## Candida albicans VMA2 – V-type proton ATPase subunit B [Q59PT0]

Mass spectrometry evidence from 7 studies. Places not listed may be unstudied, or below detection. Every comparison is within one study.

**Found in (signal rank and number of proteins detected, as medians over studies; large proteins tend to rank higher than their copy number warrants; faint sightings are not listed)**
• cultured cells; rank 260 of 3400 (4 studies, 17 to 400)
• bone marrow-derived macrophages (Mus musculus with Candida albicans); rank 740 of 9300 (1 study)

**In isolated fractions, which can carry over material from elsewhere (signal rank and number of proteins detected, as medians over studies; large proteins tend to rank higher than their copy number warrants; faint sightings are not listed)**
• cultured cells, mitochondria; rank 120 of 2000 (1 study)
• biofilm, extracellular vesicles; rank 93 of 400 (1 study)